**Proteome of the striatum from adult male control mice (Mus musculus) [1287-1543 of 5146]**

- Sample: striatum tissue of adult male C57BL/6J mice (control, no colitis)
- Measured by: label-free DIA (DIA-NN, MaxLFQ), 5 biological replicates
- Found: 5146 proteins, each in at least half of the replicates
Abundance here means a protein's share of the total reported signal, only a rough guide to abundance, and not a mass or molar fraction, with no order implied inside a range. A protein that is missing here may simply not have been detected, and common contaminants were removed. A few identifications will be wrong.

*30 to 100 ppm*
- RIKEN cDNA 4931406C07 gene (4931406C07Rik)
- Isobutyryl-CoA dehydrogenase, mitochondrial (Acad8)
- Acyl-coenzyme A thioesterase 1 (Acot1)
- Long-chain-fatty-acid--CoA ligase 6 (Acsl6)
- Acetyl-coenzyme A synthetase 2-like, mitochondrial (Acss1)
- Actin-like protein 6B (Actl6b)
- Beta-centractin (Actr1b)
- ADP-ribosylhydrolase ARH1 (Adprh)
- ADP-ribosylhydrolase ARH3 (Adprs)
- Arf-GAP with GTPase, ANK repeat and PH domain-containing protein 2 (Agap2)
- Arf-GAP domain and FG repeat-containing protein 1 (Agfg1)
- Jouberin (Ahi1)
- 1,5-anhydro-D-fructose reductase (Akr1e2)
- Alpha-1,3/1,6-mannosyltransferase ALG2 (Alg2)
- AMP deaminase 3 (Ampd3)
- Amyloid beta precursor like protein 2 (Aplp2)
- DCC-interacting protein 13-beta (Appl2)
- Adenine phosphoribosyltransferase (Aprt)
- ADP-ribosylation factor GTPase-activating protein 1 (Arfgap1)
- Rho guanine nucleotide exchange factor 12 (Arhgef12)
- ADP-ribosylation factor-like protein 2 (Arl2)
- ADP-ribosylation factor-like protein 8A (Arl8a)
- Actin-related protein 2/3 complex subunit 3 (Arpc3)
- Arf-GAP with SH3 domain, ANK repeat and PH domain-containing protein 1 (Asap1)
- Atlastin-2 (Atl2)
- ATP synthase peripheral stalk subunit OSCP, mitochondrial (Atp5po)
- ATP synthase mitochondrial F1 complex assembly factor 1 (Atpaf1)
- Complement C1q subcomponent subunit B (C1qb)
- Cell adhesion molecule 2 (Cadm2)
- Calumenin (Calu)
- Calcium/calmodulin-dependent protein kinase type 1 (Camk1)
- Calcium/calmodulin-dependent protein kinase kinase 1 (Camkk1)
- 3-oxoacyl-[acyl-carrier-protein] reductase (Cbr4)
- Coiled-coil and C2 domain-containing protein 1A (Cc2d1a)
- Coiled-coil domain-containing protein 6 (Ccdc6)
- Cerebellar degeneration-related protein 2-like (Cdr2l)
- Centrosomal protein of 170 kDa protein B (Cep170b)
- Choline O-acetyltransferase (Chat)
- Chromodomain-helicase-DNA-binding protein 4 (Chd4)
- Choline/ethanolamine kinase (Chkb)
- Charged multivesicular body protein 4b (Chmp4b)
- Cysteine and histidine-rich domain-containing protein 1 (Chordc1)
- Clathrin interactor 1 (Clint1)
- CAP-Gly domain-containing linker protein 1 (Clip1)
- Clustered mitochondria protein homolog (Cluh)
- Catechol O-methyltransferase (Comt)
- COP9 signalosome complex subunit 6 (Cops6)
- Coronin-7 (Coro7)
- Carnitine O-acetyltransferase (Crat)
- Rootletin (Crocc)
- Quinone oxidoreductase (Cryz)
- Casein kinase II subunit alpha (Csnk2a1)
- Cystatin-C (Cst3)
- Cystatin-B (Cstb)
- Catenin delta-1 (Ctnnd1)
- Cortactin-binding protein 2 (Cttnbp2)
- Cullin-4B (Cul4b)
- Ubiquitin carboxyl-terminal hydrolase CYLD (Cyld)
- CXXC motif containing zinc binding protein (Czib)
- m7GpppX diphosphatase (Dcps)
- Putative hydrolase DDAH2 (Ddah2)
- DEAD (Asp-Glu-Ala-Asp) box polypeptide 19b (Ddx19b)
- Protein DEK (Dek)
- Diacylglycerol kinase theta (Dgkq)
- Disco-interacting protein 2 homolog B (Dip2b)
- DIS3-like exonuclease 2 (Dis3l2)
- Dystrophin (Dmd)
- DnaJ homolog subfamily A member 1 (Dnaja1)
- DnaJ homolog subfamily A member 2 (Dnaja2)
- DnaJ homolog subfamily B member 2 (Dnajb2)
- Dipeptidyl peptidase 8 (Dpp8)
- Thymidylate kinase (Dtymk)
- Ephrin-B3 (Efnb3)
- Eukaryotic translation initiation factor 1 (Eif1/Eif1b)
- Eukaryotic translation initiation factor 1A, X-chromosomal (Eif1ax)
- Eukaryotic translation initiation factor 3 subunit A (Eif3a)
- Eukaryotic translation initiation factor 3 subunit G (Eif3g)
- Eukaryotic translation initiation factor 3 subunit H (Eif3h)
- Eukaryotic initiation factor 4A-III (Eif4a3)
- ELAV-like protein 1 (Elavl1)
- ELAV-like protein 2 (Elavl2)
- Elongator complex protein 1 (Elp1)
- Epidermal growth factor receptor kinase substrate 8 (Eps8)
- Ecotropic viral integration site 5-like (Evi5l)
- Exocyst complex component 1 (Exoc1)
- Exocyst complex component 5 (Exoc5)
- Exocyst complex component 8 (Exoc8)
- Filamin-A (Flna)
- Fructosamine-3-kinase (Fn3k)
- Formin-binding protein 1 (Fnbp1)
- Protein farnesyltransferase/geranylgeranyltransferase type-1 subunit alpha (Fnta)
- Fibronectin type III and SPRY domain-containing protein 1 (Fsd1)
- Elongation factor G, mitochondrial (Gfm1)
- Glutathione hydrolase 7 (Ggt7)
- Guanine nucleotide-binding protein subunit alpha-11 (Gna11)
- Glycerophosphocholine phosphodiesterase GPCPD1 (Gpcpd1)
- GrpE protein homolog 1, mitochondrial (Grpel1)
- Gelsolin (Gsn)
- Glutathione synthetase (Gss)
- Histone H1.5 (H1-5)
- H1 histone family, member X (H1f10)
- Histone H2B type 1-M (H2bc14/H2bc9/H2bc18/…)
- Huntingtin-associated protein 1 (Hap1)
- Protein deacetylase HDAC6 (Hdac6)
- Hepatoma-derived growth factor-related protein 2 (Hdgfl2)
- Vigilin (Hdlbp)
- Probable E3 ubiquitin-protein ligase HERC4 (Herc4)
- Adenosine 5'-monophosphoramidase HINT2 (Hint2)
- Heterogeneous nuclear ribonucleoproteins C1/C2 (Hnrnpc)
- Heterogeneous nuclear ribonucleoprotein D0 (Hnrnpd)
- Heterogeneous nuclear ribonucleoprotein R (Hnrnpr)
- Heterogeneous nuclear ribonucleoprotein U-like protein 2 (Hnrnpul2)
- (3R)-3-hydroxyacyl-CoA dehydrogenase (Hsd17b8)
- Hsp70-binding protein 1 (Hspbp1)
- Intraflagellar transport protein 81 homolog (Ift81)
- Inosine-5'-monophosphate dehydrogenase 2 (Impdh2)
- Importin-4 (Ipo4)
- IQ motif and SEC7 domain-containing protein 1 (Iqsec1)
- Inositol-tetrakisphosphate 1-kinase (Itpk1)
- Katanin p80 WD40 repeat-containing subunit B1 (Katnb1)
- Kinesin-1 heavy chain (Kif5b)
- Ragulator complex protein LAMTOR1 (Lamtor1)
- Leucine--tRNA ligase, cytoplasmic (Lars1)
- Lon protease homolog, mitochondrial (Lonp1)
- Protein LSM14 homolog A (Lsm14a)
- U6 snRNA-associated Sm-like protein LSm4 (Lsm4)
- MAP6 domain-containing protein 1 (Map6d1)
- Mitogen-activated protein kinase 9 (Mapk9)
- Methionine aminopeptidase 1 (Metap1)
- MOB kinase activator 2 (Mob2)
- Mannose-6-phosphate isomerase (Mpi)
- Mitochondrial peptide methionine sulfoxide reductase (Msra)
- Monofunctional C1-tetrahydrofolate synthase, mitochondrial (Mthfd1l)
- Serine/threonine-protein kinase mTOR (Mtor)
- MYG1 exonuclease (Myg1)
- Myosin-9 (Myh9)
- NAD kinase 2, mitochondrial (Nadk2)
- Alpha-N-acetylgalactosaminidase (Naga)
- ATP-dependent (S)-NAD(P)H-hydrate dehydratase (Naxd)
- Neutral cholesterol ester hydrolase 1 (Nceh1)
- Cytochrome c oxidase subunit NDUFA4 (Ndufa4)
- Neurofibromin (Nf1)
- Nitric oxide synthase 1 (Nos1)
- RNA-binding protein Nova-1 (Nova1)
- Nardilysin (Nrdc)
- 5'(3')-deoxyribonucleotidase, mitochondrial (Nt5m)
- 5-oxoprolinase (Oplah)
- Protein piccolo (Pclo)
- Protein disulfide-isomerase A6 (Pdia6)
- Peflin (Pef1)
- PEX5-related protein (Pex5l)
- 6-phosphofructo-2-kinase/fructose-2,6-bisphosphatase 2 (Pfkfb2)
- PiggyBac transposable element-derived protein 5 (Pgbd5)
- Membrane-associated progesterone receptor component 2 (Pgrmc2)
- Phosphoinositide 3-kinase regulatory subunit 4 (Pik3r4)
- Phosphatidylinositol 5-phosphate 4-kinase type-2 gamma (Pip4k2c)
- PITH domain-containing protein 1 (Pithd1)
- 1-phosphatidylinositol 4,5-bisphosphate phosphodiesterase gamma-1 (Plcg1)
- PI-PLC X domain-containing protein 3 (Plcxd3)
- Plastin-1 (Pls1)
- Phosphomannomutase 1 (Pmm1)
- Protein phosphatase 1B (Ppm1b)
- Protein phosphatase 1F (Ppm1f)
- Protein phosphatase 1 regulatory subunit 12A (Ppp1r12a)
- Serine/threonine-protein phosphatase 2A 56 kDa regulatory subunit alpha isoform (Ppp2r5a)
- Pre-mRNA-processing factor 19 (Prpf19)
- Protein PRRC2C (Prrc2c)
- Peroxiredoxin-like 2A (Prxl2a)
- 26S proteasome non-ATPase regulatory subunit 8 (Psmd8)
- 26S proteasome non-ATPase regulatory subunit 9 (Psmd9)
- Proteasome inhibitor PI31 subunit (Psmf1)
- Prostaglandin E synthase 3 (Ptges3)
- Prostaglandin reductase 2 (Ptgr2)
- Focal adhesion kinase 1 (Ptk2)
- Tyrosine-protein phosphatase non-receptor type 5 (Ptpn5)
- Poly(U)-binding-splicing factor PUF60 (Puf60)
- Pyrroline-5-carboxylate reductase 3 (Pycr3)
- Uncharacterized protein C1orf198 homolog (Q8C3W1)
- Glutamine--tRNA ligase (Qars1)
- KH domain-containing RNA-binding protein QKI (Qki)
- Ras-related protein Rab-12 (Rab12)
- Ras-related protein Rab-3C (Rab3c)
- Rab GTPase-activating protein 1 (Rabgap1)
- UV excision repair protein RAD23 homolog B (Rad23b)
- Rap1 GTPase-activating protein 2 (Rap1gap2)
- Rap guanine nucleotide exchange factor (GEF) 6 (Rapgef6)
- Ras-specific guanine nucleotide-releasing factor 1 (Rasgrf1)
- Replication factor C subunit 2 (Rfc2)
- Regulator of G-protein signaling 6 (Rgs6)
- Ras and Rab interactor 1 (Rin1)
- Retinaldehyde-binding protein 1 (Rlbp1)
- E3 ubiquitin-protein ligase RNF14 (Rnf14)
- Rabphilin-3A (Rph3a)
- Large ribosomal subunit protein uL16-like (Rpl10l/Rpl10)
- Large ribosomal subunit protein eL21 (Rpl21)
- Large ribosomal subunit protein uL10 (Rplp0)
- Small ribosomal subunit protein uS11 (Rps14)
- Small ribosomal subunit protein eS4 (Rps4x)
- Ras-related GTP-binding protein C (Rragc)
- RuvB-like 1 (Ruvbl1)
- Ryanodine receptor 2 (Ryr2)
- NAD(+) hydrolase SARM1 (Sarm1)
- Secretogranin-2 (Scg2)
- SEC14-like protein 2 (Sec14l2)
- Semaphorin-4B (Sema4b)
- Serine protease inhibitor A3K (Serpina3k)
- Small G protein signaling modulator 1 (Sgsm1)
- Endophilin-A2 (Sh3gl1)
- Shiftless antiviral inhibitor of ribosomal frameshifting protein homolog (Shfl)
- Solute carrier family 12 member 5 (Slc12a5)
- Excitatory amino acid transporter 2 (Slc1a2)
- Long-chain fatty acid transport protein 4 (Slc27a4)
- Sodium-dependent dopamine transporter (Slc6a3)
- Gamma-synuclein (Sncg)
- Sorting nexin-12 (Snx12)
- Sorting nexin-30 (Snx30)
- Sorting nexin-6 (Snx6)
- SPARC-like protein 1 (Sparcl1)
- SRC kinase signaling inhibitor 1 (Srcin1)
- SLIT-ROBO Rho GTPase-activating protein 2 (Srgap2)
- Signal recognition particle subunit SRP68 (Srp68)
- SRSF protein kinase 2 (Srpk2)
- Serrate RNA effector molecule homolog (Srrt)
- Stathmin-2 (Stmn2)
- Striatin-4 (Strn4)
- FACT complex subunit SPT16 (Supt16h)
- Synaptotagmin-2 (Syt2)
- Translational activator of cytochrome c oxidase 1 (Taco1)
- Tubulin-specific chaperone A (Tbca)
- Serotransferrin (Tf)
- Threonine synthase-like 1 (Thnsl1)
- Rho guanine nucleotide exchange factor TIAM2 (Tiam2)
- Triokinase/FMN cyclase (Tkfc)
- Tropomodulin-2 (Tmod2)
- Mitochondrial import receptor subunit TOM34 (Tomm34)
- Mitochondrial import receptor subunit TOM70 (Tomm70)
- Trafficking protein particle complex subunit 5 (Trappc5)
- Trafficking protein particle complex subunit 9 (Trappc9)
- Tetratricopeptide repeat protein 1 (Ttc1)
- Tetratricopeptide repeat protein 9A (Ttc9)
- Tubulin--tyrosine ligase-like protein 12 (Ttll12)
- Ubiquitin-like modifier-activating enzyme 6 (Uba6)
- Ubiquitin-conjugating enzyme E2 E1 (UBE2E1)
- Ubiquitin-conjugating enzyme E2 R2 (Ube2r2)
- Ubiquitin-conjugating enzyme E2 Z (Ube2z)
- Uridine 5'-monophosphate synthase (Umps)
- Cytochrome b-c1 complex subunit 1, mitochondrial (Uqcrc1)
- Cytochrome b-c1 complex subunit 2, mitochondrial (Uqcrc2)
- Ubiquitin carboxyl-terminal hydrolase 11 (Usp11)
- Non-selective voltage-gated ion channel VDAC1 (Vdac1)
- Non-selective voltage-gated ion channel VDAC2 (Vdac2)
- Vacuolar protein sorting-associated protein 52 homolog (Vps52)
- Actin-binding protein WASF2 (Wasf2)
- WASH complex subunit 3 (Washc3)
- WD repeat-containing protein 26 (Wdr26)
- WD repeat-containing protein 44 (Wdr44)
- Zinc finger C2HC domain-containing protein 1A (Zc2hc1a)